Title: Bos taurus VPS35L (VPS35 endosomal protein-sorting factor-like) [A0ABI0NJF3]

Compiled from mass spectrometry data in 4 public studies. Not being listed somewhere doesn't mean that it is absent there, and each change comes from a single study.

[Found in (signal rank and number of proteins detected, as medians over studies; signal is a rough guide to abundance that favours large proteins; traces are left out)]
• kidney | rank 740 of 5200 (1 study)
• endometrial epithelial cells | rank 820 of 1700 (1 study)
• myoblasts | rank 1500 of 4800 (1 study)
• arcuate nucleus | rank 1900 of 4300 (1 study)